glyceraldehyde 3-phosphate dehydrogenase, cytosolic (Tb927.10.6880), Trypanosoma brucei

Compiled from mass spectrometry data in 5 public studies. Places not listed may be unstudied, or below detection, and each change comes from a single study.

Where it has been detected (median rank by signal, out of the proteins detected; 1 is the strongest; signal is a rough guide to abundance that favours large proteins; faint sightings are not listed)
cultured cells; #92 of 3600 (3 studies, 58 to 340)
bloodstream form; #130 of 3900 (1 study)

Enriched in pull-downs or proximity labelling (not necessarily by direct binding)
eYFP-MVP1 pull-down vs untagged parental control, Triton X-100 low salt [anti-GFP pull-downs from procyclic-form Trypanosoma brucei brucei cells]: quantified only in eYFP-MVP1 (n=3)